Cricetulus griseus CgPICR_015084 (Ribonucloprotein) [G3IFH7]

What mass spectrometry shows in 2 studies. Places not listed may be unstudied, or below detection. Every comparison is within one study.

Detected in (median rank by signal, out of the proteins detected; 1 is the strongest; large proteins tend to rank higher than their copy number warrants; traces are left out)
CHO cells [no. 390 of 1100 (1 study)]
V79 cells [no. 860 of 2200 (1 study)]

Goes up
concentrated feed (hyperosmolality) vs control medium addition, day 6 — CHO DP-12 cells in fed-batch suspension culture, day 6 — 2.1× (n=4)